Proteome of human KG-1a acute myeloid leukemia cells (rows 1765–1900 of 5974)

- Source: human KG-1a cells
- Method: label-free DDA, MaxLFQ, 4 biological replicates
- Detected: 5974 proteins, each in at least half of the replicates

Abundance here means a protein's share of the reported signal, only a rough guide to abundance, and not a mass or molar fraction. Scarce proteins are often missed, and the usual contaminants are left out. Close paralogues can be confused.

Dipeptidyl peptidase 2 (DPP7): 84 ppm; Vesicle-associated membrane protein-associated protein B/C (VAPB): 84 ppm; 5'-nucleotidase domain-containing protein 1 (NT5DC1): 84 ppm; KH domain-containing RNA-binding protein QKI (QKI): 84 ppm; Hematopoietic SH2 domain-containing protein (HSH2D): 84 ppm; Protein NipSnap homolog 2 (NIPSNAP2): 84 ppm; Transportin-3 (TNPO3): 84 ppm; Desmocollin-2 (DSC2): 84 ppm; Protein 4.1 (EPB41): 84 ppm; Pericentriolar material 1 protein (PCM1): 84 ppm; Transmembrane 9 superfamily member 2 (TM9SF2): 84 ppm; Biorientation of chromosomes in cell division protein 1-like 1 (BOD1L1): 84 ppm; NADH dehydrogenase [ubiquinone] 1 alpha subcomplex assembly factor 2 (NDUFAF2): 83 ppm; Histone chaperone ASF1B (ASF1B): 83 ppm; Serine/threonine-protein kinase WNK1 (WNK1): 83 ppm; Proteasome subunit beta type-5 (PSMB5): 82 ppm; Guanylate-binding protein 4 (GBP4): 82 ppm; Helicase MOV-10 (MOV10): 82 ppm; Centrosomal protein of 170 kDa (CEP170): 82 ppm; Beta-hexosaminidase subunit alpha (HEXA): 82 ppm; DCC-interacting protein 13-alpha (APPL1): 82 ppm; Ubiquitin-fold modifier-conjugating enzyme 1 (UFC1): 82 ppm; Alanyl-tRNA editing protein Aarsd1 (AARSD1): 82 ppm; Cleavage stimulation factor subunit 1 (CSTF1): 82 ppm.
ARF GTPase-activating protein GIT1 (GIT1): 82 ppm; Large ribosomal subunit protein mL37 (MRPL37): 82 ppm; Serine/threonine-protein phosphatase 2A activator (PTPA): 82 ppm; DNA repair protein RAD50 (RAD50): 82 ppm; ATP-dependent DNA/RNA helicase DHX36 (DHX36): 82 ppm; Mitochondrial glutamate carrier 1 (SLC25A22): 82 ppm; 1-phosphatidylinositol 4,5-bisphosphate phosphodiesterase gamma-1 (PLCG1): 81 ppm; Prefoldin subunit 5 (PFDN5): 81 ppm; Deoxynucleotidyltransferase terminal-interacting protein 2 (DNTTIP2): 81 ppm; U3 small nucleolar ribonucleoprotein protein MPP10 (MPHOSPH10): 81 ppm; COP9 signalosome complex subunit 3 (COPS3): 81 ppm; RNA polymerase-associated protein CTR9 homolog (CTR9): 81 ppm; mRNA export factor RAE1 (RAE1): 81 ppm; Density-regulated protein (DENR): 81 ppm; Dolichyl-diphosphooligosaccharide--protein glycosyltransferase subunit MAGT1 (MAGT1): 81 ppm; TP53-binding protein 1 (TP53BP1): 81 ppm; Transcriptional regulator ERG (ERG): 81 ppm; Programmed cell death protein 6 (PDCD6): 81 ppm; Nuclear pore complex protein Nup85 (NUP85): 81 ppm; Ceramide transfer protein (CERT1): 81 ppm; Periodic tryptophan protein 1 homolog (PWP1): 81 ppm; Targeting protein for Xklp2 (TPX2): 81 ppm; H/ACA ribonucleoprotein complex subunit 1 (GAR1): 81 ppm; Saccharopine dehydrogenase-like oxidoreductase (SCCPDH): 80 ppm.
Histone-arginine methyltransferase CARM1 (CARM1): 80 ppm; DNA polymerase delta subunit 2 (POLD2): 80 ppm; Reticulocalbin-2 (RCN2): 80 ppm; Nucleolar protein 16 (NOP16): 80 ppm; Large neutral amino acids transporter small subunit 1 (SLC7A5): 80 ppm; DNA-directed RNA polymerases I and III subunit RPAC1 (POLR1C): 80 ppm; Telomeric repeat-binding factor 2-interacting protein 1 (TERF2IP): 80 ppm; Pseudouridylate synthase 1 homolog (PUS1): 80 ppm; Porphobilinogen deaminase (HMBS): 80 ppm; Polyadenylate-binding protein-interacting protein 1 (PAIP1): 80 ppm; Small ribosomal subunit protein mS27 (MRPS27): 80 ppm; RNA polymerase II-associated factor 1 homolog (PAF1): 80 ppm; Ribosome biogenesis protein BMS1 homolog (BMS1): 80 ppm; DnaJ homolog subfamily C member 13 (DNAJC13): 80 ppm; Small ribosomal subunit protein uS2m (MRPS2): 80 ppm; Negative elongation factor A (NELFA): 79 ppm; Short/branched chain specific acyl-CoA dehydrogenase, mitochondrial (ACADSB): 79 ppm; Transducin-like enhancer protein 3 (TLE3): 79 ppm; Inositol polyphosphate 4-phosphatase type II (INPP4B): 79 ppm; Integrin alpha-6 (ITGA6): 79 ppm; Synaptotagmin-like protein 4 (SYTL4): 79 ppm; Outer mitochondrial transmembrane helix translocase (ATAD1): 79 ppm; NADH dehydrogenase [ubiquinone] 1 alpha subcomplex subunit 9, mitochondrial (NDUFA9): 79 ppm; Protein ZNRD2 (ZNRD2): 79 ppm.
Gamma-parvin (PARVG): 79 ppm; Carbonic anhydrase 2 (CA2): 79 ppm; Bifunctional 3'-phosphoadenosine 5'-phosphosulfate synthase 1 (PAPSS1): 79 ppm; Cyclin-dependent kinase 12 (CDK12): 79 ppm; NADPH--cytochrome P450 reductase (POR): 79 ppm; Cysteine and glycine-rich protein 1 (CSRP1): 78 ppm; Nuclear factor of activated T-cells, cytoplasmic 2 (NFATC2): 78 ppm; Protein PALS2 (PALS2): 78 ppm; ATP-dependent Clp protease proteolytic subunit, mitochondrial (CLPP): 78 ppm; Dual specificity protein phosphatase 3 (DUSP3): 78 ppm; Protein canopy homolog 2 (CNPY2): 78 ppm; Glutamyl-tRNA(Gln) amidotransferase subunit C, mitochondrial (H0YIV9): 78 ppm; Beta-catenin-like protein 1 (CTNNBL1): 78 ppm; Activity-dependent neuroprotector homeobox protein (ADNP): 78 ppm; Protein polybromo-1 (PBRM1): 78 ppm; Deoxyhypusine hydroxylase (DOHH): 78 ppm; NF-kappa-B-repressing factor (NKRF): 78 ppm; NADH dehydrogenase [ubiquinone] flavoprotein 3, mitochondrial (NDUFV3): 78 ppm; 182 kDa tankyrase-1-binding protein (TNKS1BP1): 78 ppm; Lanosterol 14-alpha demethylase (CYP51A1): 78 ppm; Exosome complex component RRP41 (EXOSC4): 78 ppm; Deoxycytidine kinase (DCK): 78 ppm; Plexin-A1 (PLXNA1): 78 ppm, found in 3 of 4; Mitogen-activated protein kinase kinase kinase kinase 4 (MAP4K4): 77 ppm.
Cullin-2 (CUL2): 77 ppm; Tubulin alpha-1A chain (TUBA1A): 77 ppm, found in 3 of 4; Ubiquitin-like protein 5 (UBL5): 77 ppm; Phosphatidylserine synthase 1 (PTDSS1): 77 ppm; Selenide, water dikinase 1 (SEPHS1): 77 ppm; Leucine-rich repeat flightless-interacting protein 2 (LRRFIP2): 77 ppm; Transcriptional repressor p66-beta (GATAD2B): 77 ppm; Sorting and assembly machinery component 50 homolog (SAMM50): 77 ppm; 3'(2'),5'-bisphosphate nucleotidase 1 (BPNT1): 77 ppm; Small acidic protein (SMAP): 77 ppm; Serine palmitoyltransferase 2 (SPTLC2): 77 ppm; WD repeat-containing protein 3 (WDR3): 77 ppm; Negative elongation factor B (NELFB): 77 ppm; Probable cytosolic iron-sulfur protein assembly protein CIAO1 (CIAO1): 77 ppm; Inactive C-alpha-formylglycine-generating enzyme 2 (SUMF2): 76 ppm; Neurobeachin-like protein 2 (NBEAL2): 76 ppm; Nucleolar protein 14 (NOP14): 76 ppm; Translocon-associated protein subunit gamma (SSR3): 76 ppm; Synaptosomal-associated protein 23 (SNAP23): 76 ppm; Eukaryotic translation elongation factor 1 epsilon-1 (EEF1E1): 76 ppm; Dual specificity mitogen-activated protein kinase kinase 1 (MAP2K1): 76 ppm; Chromodomain-helicase-DNA-binding protein 1-like (CHD1L): 75 ppm; Biliverdin reductase A (BLVRA): 75 ppm; Bridging integrator 2 (BIN2): 75 ppm.
RNA-binding protein with serine-rich domain 1 (RNPS1): 75 ppm; cAMP-dependent protein kinase catalytic subunit beta (PRKACB): 75 ppm; Rho GTPase-activating protein 35 (ARHGAP35): 75 ppm; Oxysterol-binding protein-related protein 8 (OSBPL8): 75 ppm; Fatty acid CoA ligase Acsl3 (ACSL3): 75 ppm; Enolase-phosphatase E1 (ENOPH1): 75 ppm; Mini-chromosome maintenance complex-binding protein (MCMBP): 75 ppm; Ethylmalonyl-CoA decarboxylase (ECHDC1): 75 ppm; Sorting nexin-6 (SNX6): 75 ppm; Peptidyl-prolyl cis-trans isomerase FKBP8 (FKBP8): 75 ppm; U3 small nucleolar RNA-associated protein 15 homolog (UTP15): 75 ppm; Rho GTPase-activating protein 17 (ARHGAP17): 74 ppm; SR-related and CTD-associated factor 4 (SCAF4): 74 ppm; Caspase-3 (CASP3): 74 ppm; Serine/threonine-protein kinase 4 (STK4): 74 ppm; Glutathione S-transferase LANCL1 (LANCL1): 74 ppm.